== Ctsd, Cathepsin D in Mesocricetus auratus ==

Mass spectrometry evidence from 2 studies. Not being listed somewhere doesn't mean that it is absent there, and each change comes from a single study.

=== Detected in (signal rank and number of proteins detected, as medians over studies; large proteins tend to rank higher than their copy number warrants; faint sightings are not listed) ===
• inferior colliculus [rank 340 of 5000 (1 study)]
• BHK-21 cells [rank 500 of 7000 (1 study)]

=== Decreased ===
• hamster BHK-21 fibroblast cells; 4 °C cold exposure vs 37 °C: 1.6x (n=4)